**Mus musculus Ythdc2 3'-5' RNA helicase YTHDC2**

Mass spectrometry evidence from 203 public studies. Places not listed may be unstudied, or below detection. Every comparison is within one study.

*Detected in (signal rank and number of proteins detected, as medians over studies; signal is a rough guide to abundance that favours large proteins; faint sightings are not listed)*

• spermatocytes — rank 450 of 7000 (1 study)
• IMG microglial cells — rank 1300 of 8100 (1 study)
• round spermatids — rank 1300 of 6100 (2 studies, 540 to 2000)
• intestinal crypts — rank 1100 of 4100 (1 study)
• induced regulatory T cells — rank 1100 of 3800 (1 study)
• reticulocytes — rank 900 of 2500 (1 study)
• colon epithelium (Mus musculus with Citrobacter rodentium) — rank 1600 of 6300 (1 study)
• testis — rank 1600 of 5900 (7 studies, 530 to 3600)
• osteoclasts — rank 1300 of 3500 (1 study)
• B16-F10 cells — rank 2000 of 7400 (1 study)
• cortical neurons (Mus musculus with West Nile virus) — rank 1600 of 4800 (1 study)
• N9 microglia — rank 1900 of 6300 (1 study)
• spermatogonia — rank 2100 of 7300 (1 study)
• activated CD4+ T cells — rank 1700 of 4600 (2 studies, 1400 to 2000)
• MH22a cells — rank 2200 of 6300 (1 study)
• colon epithelial cells — rank 2400 of 7300 (2 studies, 1500 to 3300)
• lymph node T cells — rank 2400 of 7000 (1 study)
• urine — rank 1300 of 2000 (1 study)
• RAW264.7 cells (Mus musculus with Streptococcus suis) — rank 1600 of 2800 (1 study)
• E0771 cells — rank 2400 of 6000 (1 study)
• cortical astrocytes — rank 2500 of 6500 (1 study)
• NSC-34 cells — rank 2500 of 6300 (1 study)
• striatum — rank 2600 of 6500 (3 studies, 2000 to 3400)
• cortical GFP-negative cells — rank 2200 of 4700 (1 study)
• naive CD4+ T cells — rank 2100 of 4200 (2 studies, 1700 to 2500)
• activated B cells — rank 2900 of 7800 (2 studies, 2400 to 3400)
• Th2 cells — rank 2800 of 7200 (2 studies, 2700 to 2900)
• embryo head — rank 2800 of 7400 (1 study)
• bone marrow-derived macrophages — rank 2900 of 7800 (3 studies, 2700 to 4800)
• mini-oocytes — rank 2700 of 6000 (1 study)
• bone marrow — rank 3000 of 7600 (2 studies, 2900 to 3100)
• γδT17 cells — rank 2700 of 6100 (1 study)
• cortical neurons — rank 2600 of 5400 (5 studies, 1900 to 3700)
• B cells — rank 3100 of 7000 (2 studies, 2100 to 4100)
• embryonic stem cells — rank 3000 of 6800 (9 studies, middle half 2800 to 3400)
• kidney — rank 3500 of 8700 (2 studies, 3300 to 3700)
• bone marrow inflammatory monocytes — rank 3100 of 6700 (1 study)
• glomeruli — rank 3800 of 9700 (1 study)
• mast cells — rank 3200 of 6600 (1 study)
• MIN6 cells — rank 3600 of 8300 (1 study)
• blood progenitor cells — rank 3600 of 8300 (1 study)
• brain — rank 3400 of 7200 (14 studies, middle half 3100 to 4400)
• cerebral cortex — rank 3300 of 6900 (6 studies, 2600 to 4000)
• Th17 cells — rank 3200 of 6000 (1 study)
• thalamus — rank 3900 of 8800 (1 study)
• spinal cord stem cell cultures — rank 2900 of 4900 (1 study)
• midbrain — rank 3000 of 5100 (1 study)
• NIH-3T3 cells — rank 3500 of 6800 (2 studies, 3200 to 3800)
• liver — rank 3600 of 7200 (16 studies, middle half 3200 to 4500)
• spleen B cells — rank 3200 of 5900 (2 studies, 2900 to 3600)
• forebrain excitatory neurons — rank 2900 of 4700 (1 study)
• T-cell blasts — rank 2800 of 4100 (1 study)
• AML cells — rank 3200 of 5600 (1 study)
• cytotoxic T cells — rank 3500 of 6700 (4 studies, 3200 to 3600)
• hippocampus — rank 3500 of 6600 (9 studies, middle half 2800 to 3600)
• pluripotent stem cells — rank 3600 of 7000 (1 study)
• proximal colon — rank 3300 of 5900 (1 study)
• dorsal root ganglion — rank 3900 of 7900 (3 studies, 3200 to 4900)
• cerebellum — rank 3400 of 6300 (2 studies, 3400 to 3500)
• neuroblastoma tumor — rank 4000 of 8200 (2 studies, 3600 to 4400)
• bone marrow monocytes — rank 2800 of 4100 (1 study)
• ileum — rank 3400 of 6100 (1 study)
• embryonic fibroblasts — rank 3700 of 6800 (11 studies, middle half 3200 to 4400)
• full-grown oocytes — rank 2900 of 4200 (1 study)
• podocytes — rank 3800 of 7400 (1 study)
• Ba/F3 cells — rank 3300 of 5300 (2 studies, 2800 to 3700)
• prefrontal cortex — rank 3500 of 6200 (3 studies, 2400 to 3700)
• T cells — rank 3700 of 6800 (2 studies, 3000 to 4400)
• pancreas — rank 3900 of 7400 (2 studies, 3500 to 4200)
• distal colon — rank 3500 of 6000 (1 study)
• RAW264.7 cells — rank 3300 of 5300 (3 studies, 3100 to 4000)
• gastruloids — rank 3400 of 5500 (1 study)
• retina — rank 3800 of 6500 (2 studies, 3500 to 4000)
• anterior presomitic mesoderm — rank 4100 of 7500 (1 study)
• CD8+ T cells — rank 3900 of 6800 (8 studies, middle half 2900 to 4300)
• spleen — rank 4300 of 8100 (7 studies, 3200 to 5600)
• colon — rank 4500 of 8800 (3 studies, 3900 to 5000)
• preosteoclasts — rank 3600 of 5600 (1 study)
• somites — rank 4200 of 7500 (1 study)
• ML-1 cells — rank 4100 of 7000 (1 study)
• small intestine — rank 4100 of 6900 (1 study)
• kidney glomerulus — rank 4600 of 8800 (1 study)
• posterior presomitic mesoderm — rank 4300 of 7400 (1 study)
• hippocampal neurons — rank 4500 of 8000 (1 study)
• CGR8 cells — rank 4000 of 6000 (1 study)
• primary neurons — rank 5000 of 9200 (1 study)
• pancreatic islets — rank 4800 of 8500 (2 studies)
• CD4+ T cells — rank 4400 of 7100 (3 studies, 4200 to 4500)
• lung adenocarcinoma cells — rank 3900 of 5500 (1 study)
• thymus — rank 4700 of 8000 (1 study)
• Hepa 1-6 cells — rank 4600 of 7800 (1 study)
• hypothalamus — rank 4300 of 6700 (2 studies, 4300 to 4400)
• spinal cord macrophages — rank 4900 of 8400 (1 study)
• stomach — rank 4700 of 7400 (2 studies, 4500 to 4800)
• forebrain — rank 4700 of 7600 (1 study)
• heart — rank 4500 of 6800 (2 studies, 4100 to 5000)
• hepatoma cells — rank 5100 of 8600 (1 study)
• muscle stem cells — rank 4600 of 6900 (1 study)
• lung — rank 5200 of 8300 (2 studies, 4700 to 5600)
• BV-2 cells — rank 5100 of 8100 (1 study)
• fibroblasts — rank 5100 of 7900 (1 study)
• subcutaneous adipose tissue — rank 5300 of 8700 (1 study)
• brown adipose tissue — rank 5100 of 7900 (1 study)
• large intestine — rank 4900 of 7300 (1 study)
• visceral adipose tissue — rank 5400 of 8700 (1 study)
• C2C12 cells — rank 5000 of 7200 (1 study)
• mammary xenograft tumor (Homo sapiens with Mus musculus) — rank 5400 of 8100 (1 study)

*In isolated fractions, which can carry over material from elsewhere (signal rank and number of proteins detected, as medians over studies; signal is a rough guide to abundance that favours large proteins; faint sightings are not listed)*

• testis, 80S ribosomes — rank 110 of 1300 (1 study)
• leptotene/zygotene spermatocytes, chromatin — rank 400 of 1700 (1 study)
• pachytene/diplotene/diakinesis spermatocytes, chromatin — rank 460 of 2000 (1 study)
• cerebral cortex, cytosol — rank 1500 of 8200 (1 study)
• hippocampus, cytosol — rank 1800 of 7800 (1 study)
• cerebral cortex, synaptosomes — rank 2200 of 8100 (1 study)
• hippocampus, synaptosomes — rank 2300 of 8100 (1 study)

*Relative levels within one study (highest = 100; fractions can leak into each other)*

• fractions of neural stem cells: cytosol 100, whole 60, nucleus 39

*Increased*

• LPS and IL-4 (24 h) vs naive [CD19+ B cells sorted from lymph nodes of adult C57BL/6 mice]: 1.7x (n=3)
• TLR9 ligand added vs none, in wild-type B cells stimulated with anti-IgM and anti-CD40 [splenic CD23+ B cells from mice, purified and stimulated in vitro]: 1.3x (n=4)
• TLR9 ligand added vs none, in Rock1 knockout B cells stimulated with anti-IgM and anti-CD40 [splenic CD23+ B cells from mice, purified and stimulated in vitro]: 1.3x (n=4)
• anti-CD40 + IL-4 (40 h) vs naive [B cells purified from lymph nodes of adult C57BL/6 mice]: 1.6x (n=3)
• anti-IgM + anti-CD40 (40 h) vs naive [B cells purified from lymph nodes of adult C57BL/6 mice]: 1.7x (n=3)
• anti-IgM + anti-CD40 + IL-4 (40 h) vs naive [B cells purified from lymph nodes of adult C57BL/6 mice]: 2.1x (n=3)
• anti-IgM + IL-4 (40 h) vs naive [B cells purified from lymph nodes of adult C57BL/6 mice]: 2x (n=3)
• wild-type Citrobacter rodentium infection vs uninfected [intestinal epithelial cells isolated from the colon of mice]: 1.3x (n=2)
• hepatocyte-specific Atg7 knockout vs control [cytoplasmic fraction of livers from 3-month-old C57BL/6 mice]: 2.2x
• Ndufs4 knockout vs non-targeting control [allograft tumors of mouse melanoma cells grown in C57BL/6 mice]: 1.7x (n=4)
• 4F mini-oocytes (day 21) vs in vivo fully grown oocytes [oocyte-like cells (mini-oocytes) induced in culture from mouse embryonic stem cells vs fully grown oocytes collected from ovaries of mice]: 1.7x (n=3)
• zygotene vs leptotene spermatocytes [sorted male germ cells from mouse testis]: 1.7x (n=3)

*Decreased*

• postnatal day 15 vs day 10 [oocytes isolated from mouse ovaries]: 2.8x (n=6)
• Pkp2 conditional knockout vs control [right ventricle of mice]: 1.4x (n=5)
• Stra8-Cre Rnu11 (U11 snRNA) knockout vs control [testes of postnatal day 14 mice]: 1.5x (n=3)

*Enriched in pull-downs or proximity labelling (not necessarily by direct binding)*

• UV cross-linked vs non-cross-linked, R6/2 model [RNA-bound peptides from brain cells of 12-week-old wild-type and R6/2 Huntington's disease model mice]: quantified only in HD UV (n=5)
• FUS pull-down vs control pull-down [affinity pull-downs from cultured mouse cells]: 4.4x (n=4)
• altSFPQ pull-down vs empty vector [co-immunoprecipitations from mouse N2A cells expressing HA-tagged human SFPQ variants or empty vector]: 2.7x (n=4)
• NLS-truncated SFPQ pull-down vs empty vector [co-immunoprecipitations from mouse N2A cells expressing HA-tagged human SFPQ variants or empty vector]: 2.2x (n=4)
• Biotin-pd7SK pull-down vs scrambled Biotin-scr control [streptavidin pull-downs with biotinylated RNA oligonucleotides from lysate of mouse NSC-34 cells]: 6.2x (n=3)
• RNA:ISD hybrid vs single-stranded ISD DNA [nucleic acid affinity pull-downs from lysates of mouse RAW 264.7 macrophages]: quantified only in RNA:DNA hybrid (n=4)
• TurboID-TTP pull-down vs TurboID alone, both after LPS for 4 h [streptavidin pull-downs of biotinylated proteins from mouse RAW264.7 macrophage cells expressing TurboID]: 2.1x (n=3)
• PSD-targeted TurboID vs no TurboID [streptavidin pull-downs from somatosensory cortex of Sim1-Cre mice (layer 5 PT neurons)]: quantified only in Sim1 PSD (n=2)

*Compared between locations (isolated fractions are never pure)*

• kidney vs brain [Mus musculus]: 1.4x lower (n=2)
• nucleus vs whole cell input [mouse neural stem cells]: 1.5x lower (n=4)
• nucleus vs cytosol [mouse neural stem cells]: 2.6x lower (n=4)
• TIS vs parental cell lysate [Mus musculus T-cell blasts]: 2.8x higher (n=3)
• exosomes vs parental cell lysate [Mus musculus T-cell blasts]: 2x higher (n=3)

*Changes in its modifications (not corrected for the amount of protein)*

• S1105 phosphorylation (B2RR83): Fgfr2 lacking exon 18 overexpression vs GFP [mouse NMuMG mammary epithelial cells stably expressing the indicated construct]: 1.5x lower (n=4)
• S1216 phosphorylation (B2RR83): 4OHT induction of cRAF-ErT2 (2 h) vs non-induced, both with DMSO [Erk1-knockout, Erk2-null mouse embryonic stem cells expressing analogue-sensitive Erk2 Q103A and inducible cRAF-ErT2]: 11x higher (n=3)
• S1216 phosphorylation (B2RR83): 1-NM-PP1 vs DMSO pretreatment, both with 4OHT induction [Erk1-knockout, Erk2-null mouse embryonic stem cells expressing analogue-sensitive Erk2 Q103A and inducible cRAF-ErT2]: 6.7x lower (n=3)
• S1236 phosphorylation (B2RR83): HBSS starvation (1 h) vs fed DMEM, in ULK1-re-expressing cells [ULK1/ULK2 double knockout mouse embryonic fibroblasts]: 1.7x higher (n=5)
• S1236 phosphorylation (B2RR83): Fgfr2 lacking exon 18 overexpression vs GFP [mouse NMuMG mammary epithelial cells stably expressing the indicated construct]: 1.7x lower (n=4)
• S1236 phosphorylation (B2RR83): Fgfr2 lacking exon 18 fused to Bicc1 vs full-length Fgfr2 fused to Bicc1 [mouse NMuMG mammary epithelial cells stably expressing the indicated construct]: 1.7x lower (n=3)
• S1238 phosphorylation (B2RR83): Ybx1 shRNA knockdown vs non-targeting shRNA [mouse Ba/F3 pro-B cells expressing JAK2 V617F]: 2x higher (n=4)
• S1238 phosphorylation (B2RR83): quizartinib (24 h) vs untreated [mouse Ba/F3 cells expressing FLT3-ITD with the insertion in the juxtamembrane domain]: 3.5x lower (n=4)
• S1294 phosphorylation (B2RR83): Fgfr2 lacking exon 18 overexpression vs GFP [mouse NMuMG mammary epithelial cells stably expressing the indicated construct]: 1.7x lower (n=4)
• S1294 phosphorylation (B2RR83): Fgfr2 lacking exon 18 vs full-length Fgfr2 [mouse NMuMG mammary epithelial cells stably expressing the indicated construct]: 1.6x lower (n=4)